Title: Gallus gallus CPT1A, Carnitine O-palmitoyltransferase [Q6B842]

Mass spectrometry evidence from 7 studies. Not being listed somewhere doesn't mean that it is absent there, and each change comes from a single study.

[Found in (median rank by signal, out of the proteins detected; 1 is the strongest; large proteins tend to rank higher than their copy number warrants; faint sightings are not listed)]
- liver | rank 290 of 3300 (2 studies, 160 to 410)
- brain | rank 1100 of 6300 (1 study)
- bursa of Fabricius (Gallus gallus with Reticuloendotheliosis virus) | rank 1800 of 5600 (1 study)
- DT40 cells | rank 2400 of 6100 (1 study)
- chondrogenic micromass culture | rank 2400 of 5900 (1 study)

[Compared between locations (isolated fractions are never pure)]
- migrasomes (collagen) vs cell body [Gallus gallus embryo cells]: 3.9x higher (n=3)
- migrasomes (trypsin) vs cell body [Gallus gallus embryo cells]: 3.1x higher (n=2)